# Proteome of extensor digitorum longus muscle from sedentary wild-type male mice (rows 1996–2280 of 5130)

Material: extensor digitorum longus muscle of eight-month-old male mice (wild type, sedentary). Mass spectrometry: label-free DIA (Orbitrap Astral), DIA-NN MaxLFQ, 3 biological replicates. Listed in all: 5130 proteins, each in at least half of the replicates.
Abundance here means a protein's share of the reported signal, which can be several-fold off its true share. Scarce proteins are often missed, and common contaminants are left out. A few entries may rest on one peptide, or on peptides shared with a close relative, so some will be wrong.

1996. Hsd17b12 Very-long-chain 3-oxoacyl-CoA reductase | 23 ppm
1997. Ppp6r3 Serine/threonine-protein phosphatase 6 regulatory subunit 3 | 23 ppm
1998. Timm17b Mitochondrial import inner membrane translocase subunit Tim17-B | 23 ppm
1999. Ppp2r5b Serine/threonine-protein phosphatase 2A 56 kDa regulatory subunit beta isoform | 23 ppm
2000. Cp Ceruloplasmin | 23 ppm
2001. Syne2 Nesprin-2 | 23 ppm
2002. Cald1 Caldesmon 1 | 23 ppm
2003. Pin1 Peptidyl-prolyl cis-trans isomerase NIMA-interacting 1 | 23 ppm
2004. Magt1 Dolichyl-diphosphooligosaccharide--protein glycosyltransferase subunit MAGT1 | 23 ppm
2005. Strn3 Striatin-3 | 23 ppm
2006. Hnrnpf Heterogeneous nuclear ribonucleoprotein F | 23 ppm
2007. Ppp1r14c Protein phosphatase 1 regulatory subunit 14C | 23 ppm
2008. Thtpa Thiamine-triphosphatase | 23 ppm
2009. Pla2g7 Platelet-activating factor acetylhydrolase | 23 ppm
2010. Ppm1d Protein phosphatase 1D | 23 ppm
2011. Sord Sorbitol dehydrogenase | 23 ppm
2012. Svil Supervillin | 23 ppm
2013. Por NADPH--cytochrome P450 reductase | 23 ppm
2014. Ssb Lupus La protein homolog | 23 ppm
2015. Mgll Monoglyceride lipase | 23 ppm
2016. Lancl2 LanC-like protein 2 | 23 ppm
2017. Mrps35 Small ribosomal subunit protein mS35 | 23 ppm
2018. Ncam1 Neural cell adhesion molecule 1 | 23 ppm
2019. Lpcat3 Lysophospholipid acyltransferase 5 | 23 ppm
2020. Dock11/Dock9 Dedicator of cytokinesis protein 11 | 23 ppm
2021. Tatdn1 Deoxyribonuclease TATDN1 | 23 ppm
2022. Cops8 COP9 signalosome complex subunit 8 | 23 ppm
2023. G3bp2 Ras GTPase-activating protein-binding protein 2 | 23 ppm
2024. Nck1 SH2/SH3 adapter protein Nck1 | 23 ppm
2025. Rap1gds1 Rap1 GTPase-GDP dissociation stimulator 1 | 23 ppm
2026. Emc8 ER membrane protein complex subunit 8 | 23 ppm
2027. Hnrnpab Heterogeneous nuclear ribonucleoprotein A/B | 23 ppm
2028. Btf3 Transcription factor BTF3 | 23 ppm
2029. Mrpl45 Large ribosomal subunit protein mL45 | 23 ppm
2030. Mydgf Myeloid-derived growth factor | 23 ppm
2031. Pdia4 Protein disulfide-isomerase A4 | 23 ppm
2032. Mipep Mitochondrial intermediate peptidase | 23 ppm
2033. Sod3 Extracellular superoxide dismutase [Cu-Zn] | 23 ppm
2034. Prkacb cAMP-dependent protein kinase catalytic subunit beta | 23 ppm
2035. Ndufaf5 Arginine-hydroxylase NDUFAF5, mitochondrial | 23 ppm
2036. Aarsd1 Alanyl-tRNA editing protein Aarsd1 | 23 ppm
2037. Armc1 Armadillo repeat-containing protein 1 | 23 ppm
2038. Acss1 Acetyl-coenzyme A synthetase 2-like, mitochondrial | 23 ppm
2039. Retreg1 Reticulophagy regulator 1 | 23 ppm
2040. Acy1 Aminoacylase-1 | 23 ppm
2041. Vamp8 Vesicle-associated membrane protein 8 | 23 ppm
2042. Serpind1 Heparin cofactor 2 | 23 ppm
2043. Vps4a Vacuolar protein sorting-associated protein 4A | 23 ppm
2044. Arpp19 cAMP-regulated phosphoprotein 19 | 23 ppm
2045. Ptma Prothymosin alpha | 22 ppm
2046. Atg7 Ubiquitin-like modifier-activating enzyme ATG7 | 22 ppm
2047. Lama5 Laminin subunit alpha-5 | 22 ppm
2048. Mien1 Migration and invasion enhancer 1 | 22 ppm
2049. Eif5b Eukaryotic translation initiation factor 5B | 22 ppm
2050. Tns3/Tns2 Tensin-3 | 22 ppm
2051. Serpinf2 Alpha-2-antiplasmin | 22 ppm
2052. Sorbs1 Sorbin and SH3 domain-containing protein 1 | 22 ppm
2053. Set Protein SET | 22 ppm
2054. Cygb Cytoglobin | 22 ppm
2055. Mrpl46 Large ribosomal subunit protein mL46 | 22 ppm
2056. Lamtor1 Ragulator complex protein LAMTOR1 | 22 ppm
2057. Lims2/Lims1 LIM and senescent cell antigen-like-containing domain protein 2 | 22 ppm
2058. Acsl3 Fatty acid CoA ligase Acsl3 | 22 ppm
2059. Mapk8/Mapk9 Mitogen-activated protein kinase 8 | 22 ppm
2060. Inppl1 Phosphatidylinositol 3,4,5-trisphosphate 5-phosphatase 2 | 22 ppm
2061. Adi1 Acireductone dioxygenase | 22 ppm
2062. Vps13a Intermembrane lipid transfer protein VPS13A | 22 ppm
2063. Fkbp2 Peptidyl-prolyl cis-trans isomerase FKBP2 | 22 ppm
2064. Pcsk6 Proprotein convertase subtilisin/kexin type 6 | 22 ppm
2065. Sec23ip SEC23-interacting protein | 22 ppm
2066. Ndufaf6 NADH dehydrogenase (ubiquinone) complex I, assembly factor 6 | 22 ppm
2067. Slk STE20-like serine/threonine-protein kinase | 22 ppm
2068. Ube3c Ubiquitin-protein ligase E3C | 22 ppm
2069. Fbln5 Fibulin-5 | 22 ppm
2070. Sco1 Protein SCO1 homolog, mitochondrial | 22 ppm
2071. Mrpl9 Large ribosomal subunit protein bL9m | 22 ppm
2072. Clcn1 Chloride channel protein 1 | 22 ppm
2073. Skt Sickle tail protein | 22 ppm
2074. Mup20 Major urinary protein 20 | 22 ppm
2075. Acsl4 Long-chain-fatty-acid--CoA ligase 4 | 22 ppm
2076. Supv3l1 ATP-dependent RNA helicase SUPV3L1, mitochondrial | 22 ppm
2077. Ppat Amidophosphoribosyltransferase | 22 ppm
2078. Parl Presenilin-associated rhomboid-like protein, mitochondrial | 22 ppm
2079. Asah1 Acid ceramidase | 22 ppm
2080. Dhrs7 Dehydrogenase/reductase SDR family member 7 | 22 ppm
2081. Hsdl1 Inactive hydroxysteroid dehydrogenase-like protein 1 | 22 ppm
2082. Selenoo Protein adenylyltransferase SelO, mitochondrial | 22 ppm
2083. Ppip5k1 Inositol hexakisphosphate and diphosphoinositol-pentakisphosphate kinase 1 | 22 ppm
2084. Mybbp1a Myb-binding protein 1A | 22 ppm
2085. Sephs2 Selenide, water dikinase 2 | 22 ppm
2086. Ap1g1 AP-1 complex subunit gamma-1 | 22 ppm
2087. Cnep1r1 Nuclear envelope phosphatase-regulatory subunit 1 | 22 ppm
2088. Nek9 Serine/threonine-protein kinase Nek9 | 22 ppm
2089. Fyco1 FYVE and coiled-coil domain-containing protein 1 | 22 ppm
2090. Csnk1g2/Csnk1g3 Casein kinase I isoform gamma-2 | 22 ppm
2091. Dctn3 Dynactin subunit 3 | 22 ppm
2092. Mtres1 Mitochondrial transcription rescue factor 1 | 22 ppm
2093. Uap1l1 UDP-N-acetylhexosamine pyrophosphorylase-like protein 1 | 22 ppm
2094. Dpp9 Dipeptidyl peptidase 9 | 22 ppm
2095. Hook3 Protein Hook homolog 3 | 21 ppm
2096. Mrpl47 Large ribosomal subunit protein uL29m | 21 ppm
2097. Msrb2 Methionine-R-sulfoxide reductase B2, mitochondrial | 21 ppm
2098. Tango2 Transport and Golgi organization 2 homolog | 21 ppm
2099. Nif3l1 NIF3-like protein 1 | 21 ppm
2100. Drg2 Developmentally-regulated GTP-binding protein 2 | 21 ppm
2101. Serpina6 Corticosteroid-binding globulin | 21 ppm
2102. Mrpl55 Large ribosomal subunit protein mL55 | 21 ppm
2103. Serpinf1 Pigment epithelium-derived factor | 21 ppm
2104. C2cd2 C2 domain-containing protein 2 | 21 ppm
2105. Parp3 Protein mono-ADP-ribosyltransferase PARP3 | 21 ppm
2106. Klc2 Kinesin light chain 2 | 21 ppm
2107. Erp29 Endoplasmic reticulum resident protein 29 | 21 ppm
2108. Gna11/Gnaq Guanine nucleotide-binding protein subunit alpha-11 | 21 ppm
2109. Igkv10-96 Immunoglobulin kappa variable 10-96 | 21 ppm
2110. Lin7c Protein lin-7 homolog C | 21 ppm
2111. Cfb Complement factor B | 21 ppm
2112. Adpgk ADP-dependent glucokinase | 21 ppm
2113. Ranbp1 Ran-specific GTPase-activating protein | 21 ppm
2114. Ganc Neutral alpha-glucosidase C | 21 ppm
2115. C1qtnf9 Complement C1q and tumor necrosis factor-related protein 9 | 21 ppm
2116. Igfbp5 Insulin-like growth factor-binding protein 5 | 21 ppm
2117. Slc25a22 Mitochondrial glutamate carrier 1 | 21 ppm
2118. Nup93 Nuclear pore complex protein Nup93 | 21 ppm
2119. Mt-Cyb Cytochrome b | 21 ppm
2120. Tmem177 Transmembrane protein 177 | 21 ppm
2121. Uaca Uveal autoantigen with coiled-coil domains and ankyrin repeats | 21 ppm
2122. Sub1 Activated RNA polymerase II transcriptional coactivator p15 | 21 ppm
2123. Sec24c Sec24-related gene family, member C (S. cerevisiae) | 21 ppm
2124. Nucb1 Nucleobindin-1 | 21 ppm
2125. Gde1 Glycerophosphodiester phosphodiesterase 1 | 21 ppm
2126. Magoh/Magohb Protein mago nashi homolog | 21 ppm
2127. Wipi1 WD repeat domain phosphoinositide-interacting protein 1 | 21 ppm
2128. Dennd4b DENN domain-containing protein 4B | 21 ppm
2129. Scarb2 Lysosome membrane protein 2 | 21 ppm
2130. Macroh2a2 Core histone macro-H2A.2 | 21 ppm
2131. Lman2l VIP36-like protein | 21 ppm
2132. Hk1 Hexokinase-1 | 21 ppm
2133. Flad1 FAD synthase | 21 ppm
2134. Eif4e3 Eukaryotic translation initiation factor 4E type 3 | 21 ppm
2135. Nmnat1 Nicotinamide/nicotinic acid mononucleotide adenylyltransferase 1 | 21 ppm
2136. Smtnl1 Smoothelin-like protein 1 | 21 ppm
2137. Mrps15 Small ribosomal subunit protein uS15m | 21 ppm
2138. Iqgap1 Ras GTPase-activating-like protein IQGAP1 | 21 ppm
2139. Mrps27 Small ribosomal subunit protein mS27 | 21 ppm
2140. Hikeshi Protein Hikeshi | 21 ppm
2141. Man2a2 Alpha-mannosidase 2x | 21 ppm
2142. Ubr3 E3 ubiquitin-protein ligase UBR3 | 21 ppm
2143. Maip1 m-AAA protease-interacting protein 1, mitochondrial | 21 ppm
2144. Prpf8 Pre-mRNA-processing-splicing factor 8 | 21 ppm
2145. Ilvbl 2-hydroxyacyl-CoA lyase 2 | 21 ppm
2146. Cog4 Conserved oligomeric Golgi complex subunit 4 | 20 ppm
2147. Emc10 ER membrane protein complex subunit 10 | 20 ppm
2148. Ddx21 Nucleolar RNA helicase 2 | 20 ppm
2149. Mrpl18 Large ribosomal subunit protein uL18m | 20 ppm
2150. Slc25a46 Mitochondrial outer membrane protein SLC25A46 | 20 ppm
2151. Vps13c Intermembrane lipid transfer protein VPS13C | 20 ppm
2152. Mrpl44 Large ribosomal subunit protein mL44 | 20 ppm
2153. Ccdc9b Coiled-coil domain-containing protein 9B | 20 ppm
2154. Ubqln2 Ubiquilin-2 | 20 ppm
2155. Cspg4 Chondroitin sulfate proteoglycan 4 | 20 ppm
2156. Timmdc1 Complex I assembly factor TIMMDC1, mitochondrial | 20 ppm
2157. Emd Emerin | 20 ppm
2158. Cox7a2 Cytochrome c oxidase subunit 7A2, mitochondrial | 20 ppm
2159. Uros Uroporphyrinogen-III synthase | 20 ppm
2160. Arhgdib Rho GDP-dissociation inhibitor 2 | 20 ppm
2161. Coro1c Coronin-1C | 20 ppm
2162. Lsm4 U6 snRNA-associated Sm-like protein LSm4 | 20 ppm
2163. Chmp2a Charged multivesicular body protein 2a | 20 ppm
2164. Ndufab1 Acyl carrier protein, mitochondrial | 20 ppm
2165. Ufsp2 Ufm1-specific protease 2 | 20 ppm
2166. Parp1 Poly [ADP-ribose] polymerase 1 | 20 ppm
2167. Gpcpd1 Glycerophosphocholine phosphodiesterase GPCPD1 | 20 ppm
2168. Sec63 Translocation protein SEC63 homolog | 20 ppm
2169. Rilp Rab-interacting lysosomal protein | 20 ppm
2170. Rabggtb Geranylgeranyl transferase type-2 subunit beta | 20 ppm
2171. Inpp5a Inositol polyphosphate-5-phosphatase A | 20 ppm
2172. Poldip2 Polymerase delta-interacting protein 2 | 20 ppm
2173. Ppp2r5c Serine/threonine-protein phosphatase 2A 56 kDa regulatory subunit gamma isoform | 20 ppm
2174. Anp32b Acidic leucine-rich nuclear phosphoprotein 32 family member B | 20 ppm
2175. Synj1 Synaptojanin-1 | 20 ppm
2176. Spta1 Spectrin alpha chain, erythrocytic 1 | 20 ppm
2177. Nxn Nucleoredoxin | 20 ppm
2178. Mrpl58 Large ribosomal subunit protein mL62 | 20 ppm
2179. Itsn1 Intersectin-1 | 20 ppm
2180. Paip1 Polyadenylate-binding protein-interacting protein 1 | 20 ppm
2181. Ruvbl2 RuvB-like 2 | 20 ppm
2182. Yif1b Protein YIF1B | 20 ppm
2183. Lzic Protein LZIC | 20 ppm
2184. Rps26 Small ribosomal subunit protein eS26 | 20 ppm
2185. Chchd7 Coiled-coil-helix-coiled-coil-helix domain-containing protein 7 | 20 ppm
2186. Ilf2 Interleukin enhancer-binding factor 2 | 20 ppm
2187. Dlg1 Disks large homolog 1 | 20 ppm
2188. Elp1 Elongator complex protein 1 | 20 ppm
2189. Rbbp9 Serine hydrolase RBBP9 | 20 ppm
2190. Rpl22l1 Ribosomal protein eL22-like 1 | 20 ppm
2191. Bola2 BolA-like protein 2 | 20 ppm
2192. Hspbp1 Hsp70-binding protein 1 | 20 ppm
2193. Mrps24 Small ribosomal subunit protein uS3m | 20 ppm
2194. Cotl1 Coactosin-like protein | 20 ppm
2195. Sarnp SAP domain-containing ribonucleoprotein | 20 ppm
2196. Naa20 N-alpha-acetyltransferase 20 | 20 ppm
2197. Srp68 Signal recognition particle subunit SRP68 | 20 ppm
2198. Epm2aip1 EPM2A-interacting protein 1 | 20 ppm
2199. Slc26a6 Solute carrier family 26 member 6 | 20 ppm
2200. Prpsap1 Phosphoribosyl pyrophosphate synthase-associated protein 1 | 20 ppm
2201. Micu3 Calcium uptake protein 3, mitochondrial | 20 ppm
2202. Camk1 Calcium/calmodulin-dependent protein kinase type 1 | 20 ppm
2203. Alg9 Alpha-1,2-mannosyltransferase ALG9 | 20 ppm
2204. Stx4 Syntaxin-4 | 20 ppm
2205. Gm56451 Predicted gene, 56451 | 20 ppm
2206. Cpne1 Copine-1 | 20 ppm
2207. Sec31b Protein transport protein Sec31B | 20 ppm
2208. Arhgef6/Arhgef7 Rho guanine nucleotide exchange factor 6 | 20 ppm
2209. Fkbp9 Peptidyl-prolyl cis-trans isomerase FKBP9 | 20 ppm
2210. Ppox Protoporphyrinogen oxidase | 20 ppm
2211. Pmp2 Myelin P2 protein | 20 ppm
2212. Efhd2 EF-hand domain-containing protein D2 | 20 ppm
2213. Ppp2r3d Serine/threonine-protein phosphatase 2A regulatory subunit B'' subunit delta | 19 ppm
2214. Ppil1 Peptidyl-prolyl cis-trans isomerase-like 1 | 19 ppm
2215. Entpd2 Ectonucleoside triphosphate diphosphohydrolase 2 | 19 ppm
2216. Limch1 LIM and calponin homology domains-containing protein 1 | 19 ppm
2217. Paxbp1 PAX3- and PAX7-binding protein 1 | 19 ppm
2218. Pitpnb Phosphatidylinositol transfer protein beta isoform | 19 ppm
2219. Mrpl24 Large ribosomal subunit protein uL24m | 19 ppm
2220. Ttc19 Tetratricopeptide repeat protein 19, mitochondrial | 19 ppm
2221. Perm1 PGC-1 and ERR-induced regulator in muscle protein 1 | 19 ppm
2222. Tmed1 Transmembrane emp24 domain-containing protein 1 | 19 ppm
2223. Cog6 Conserved oligomeric Golgi complex subunit 6 | 19 ppm
2224. Hmgb2 High mobility group protein B2 | 19 ppm
2225. Atp8a1 Phospholipid-transporting ATPase IA | 19 ppm
2226. Tmx1 Thioredoxin-related transmembrane protein 1 | 19 ppm
2227. Snrnp200 U5 small nuclear ribonucleoprotein 200 kDa helicase | 19 ppm
2228. Abcf1 ATP-binding cassette sub-family F member 1 | 19 ppm
2229. Dcaf8 DDB1- and CUL4-associated factor 8 | 19 ppm
2230. Esyt1 Extended synaptotagmin-1 | 19 ppm
2231. Bcs1l Mitochondrial chaperone BCS1 | 19 ppm
2232. Hivep2 Transcription factor HIVEP2 | 19 ppm
2233. Sel1l Protein sel-1 homolog 1 | 19 ppm
2234. Gfus GDP-L-fucose synthase | 19 ppm
2235. Prmt5 Protein arginine N-methyltransferase 5 | 19 ppm
2236. Gmfb Glia maturation factor beta | 19 ppm
2237. Echdc1 Ethylmalonyl-CoA decarboxylase | 19 ppm
2238. Coro7 Coronin-7 | 19 ppm
2239. Dcaf11 DDB1- and CUL4-associated factor 11 | 19 ppm
2240. Trappc5 Trafficking protein particle complex subunit 5 | 19 ppm
2241. Cul4b/Cul4a Cullin-4B | 19 ppm
2242. Clic1 Chloride intracellular channel protein 1 | 19 ppm
2243. Dek Protein DEK | 19 ppm
2244. Rab3a Ras-related protein Rab-3A | 19 ppm
2245. Manf Mesencephalic astrocyte-derived neurotrophic factor | 19 ppm
2246. Smpd2 Sphingomyelin phosphodiesterase 2 | 19 ppm
2247. Gdpd1 Lysophospholipase D GDPD1 | 19 ppm
2248. Naa25 N-alpha-acetyltransferase 25, NatB auxiliary subunit | 19 ppm
2249. D3Ertd751e UPF0462 protein C4orf33 homolog | 19 ppm
2250. Fmo1 Flavin-containing monooxygenase 1 | 19 ppm
2251. Timm10b Mitochondrial import inner membrane translocase subunit Tim10 B | 19 ppm
2252. Khsrp Far upstream element-binding protein 2 | 19 ppm
2253. Mrc1 Macrophage mannose receptor 1 | 19 ppm
2254. Gng12 Guanine nucleotide-binding protein G(I)/G(S)/G(O) subunit gamma-12 | 19 ppm
2255. Rapgef1 Rap guanine nucleotide exchange factor (GEF) 1 | 19 ppm
2256. Lpp Lipoma-preferred partner homolog | 19 ppm
2257. Cdc34 Ubiquitin-conjugating enzyme E2 R1 | 19 ppm
2258. Arpc5 Actin-related protein 2/3 complex subunit 5 | 19 ppm
2259. Wdr45b WD repeat domain phosphoinositide-interacting protein 3 | 19 ppm
2260. Ythdf1/Ythdf3 YTH domain-containing family protein 1 | 19 ppm
2261. Isoc2a Isochorismatase domain-containing protein 2A | 19 ppm
2262. Prorsd1 Prolyl-tRNA synthetase associated domain-containing protein 1 | 19 ppm
2263. Tmem126b Complex I assembly factor TMEM126B, mitochondrial | 19 ppm
2264. Ptcd2 Pentatricopeptide repeat-containing protein 2, mitochondrial | 19 ppm
2265. Thg1l Probable tRNA(His) guanylyltransferase | 19 ppm
2266. Ap1m1 AP-1 complex subunit mu-1 | 19 ppm
2267. Ndrg1 Protein NDRG1 | 19 ppm
2268. Afm Afamin | 19 ppm
2269. Shmt1 Serine hydroxymethyltransferase, cytosolic | 19 ppm
2270. Niban1 Protein Niban 1 | 19 ppm
2271. Wnk1 Serine/threonine-protein kinase WNK1 | 19 ppm
2272. Atp13a1 Endoplasmic reticulum transmembrane helix translocase | 19 ppm
2273. Gaa Lysosomal alpha-glucosidase | 19 ppm
2274. Map2k2 Dual specificity mitogen-activated protein kinase kinase 2 | 19 ppm
2275. Actr1b Beta-centractin | 19 ppm
2276. Tjp1 Tight junction protein 1 | 19 ppm
2277. Wdr7 WD repeat-containing protein 7 | 19 ppm
2278. Mrpl48 Large ribosomal subunit protein mL48 | 19 ppm
2279. Odr4 Protein odr-4 homolog | 19 ppm
2280. Tspo Translocator protein | 19 ppm